Title: SPerm CHromatin enriched (spch-1) in Caenorhabditis elegans

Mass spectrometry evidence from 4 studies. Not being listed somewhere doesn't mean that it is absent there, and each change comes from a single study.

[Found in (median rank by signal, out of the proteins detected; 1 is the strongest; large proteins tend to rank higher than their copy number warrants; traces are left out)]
* whole organism: no. 2800 of 5200 (2 studies, 2000 to 3500)
* whole body: no. 2900 of 4900 (2 studies, 2800 to 3000)

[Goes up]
* day 15 vs day 1 of adulthood, wild type [whole adult C. elegans worms]: 3x (n=4)

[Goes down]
* day 5 vs day 1 of adulthood, wild type [whole adult C. elegans worms]: 1.8x (n=4)
* daf-2(e1370) vs wild type, both at day 15 of adulthood [whole adult C. elegans worms]: 4x (n=4)